# Vitis vinifera VIT_06s0004g03890 Histone H4

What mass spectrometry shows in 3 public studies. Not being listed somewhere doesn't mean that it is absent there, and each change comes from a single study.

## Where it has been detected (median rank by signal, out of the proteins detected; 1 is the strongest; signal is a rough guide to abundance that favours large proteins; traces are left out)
- leaf petiole  rank 36 of 3900 (1 study)
- leaf petiole (Vitis vinifera with Grapevine red blotch virus)  rank 53 of 4000 (1 study)
- young leaf  rank 290 of 2400 (1 study)
- young leaf (Vitis vinifera with Grapevine red blotch virus)  rank 300 of 2400 (1 study)
- berry skin  rank 200 of 1000 (1 study)
- berry skin (Vitis vinifera with Vitis berlandieri with Vitis riparia)  rank 260 of 1000 (1 study)
- berry skin (Vitis vinifera with Vitis labrusca)  rank 300 of 820 (1 study)
- leaf (Vitis vinifera with Grapevine red blotch virus)  rank 670 of 3000 (1 study)
- leaf  rank 660 of 2900 (1 study)
- berry mesocarp  rank 800 of 1400 (1 study)

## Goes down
- berry mesocarp of Niagara Rosada grapevine; post-veraison vs veraison: 1.7× (n=3)